# Os03g0122200 Os03g0122200 protein in Oryza sativa

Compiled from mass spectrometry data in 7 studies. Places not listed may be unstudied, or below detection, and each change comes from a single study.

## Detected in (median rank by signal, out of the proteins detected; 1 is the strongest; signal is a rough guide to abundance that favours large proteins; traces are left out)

• seedling: #350 of 4200 (1 study)
• leaf: #1400 of 7700 (4 studies, 380 to 2700)
• shoot: #1100 of 4300 (1 study)
• shoot (Oryza sativa with Rhizoctonia solani): #1100 of 4300 (1 study)

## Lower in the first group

• Schizotetranychus oryzae infestation vs control, in leaves of greenhouse-grown Oryza sativa cv. Nipponbare plants: 2.4x (n=3)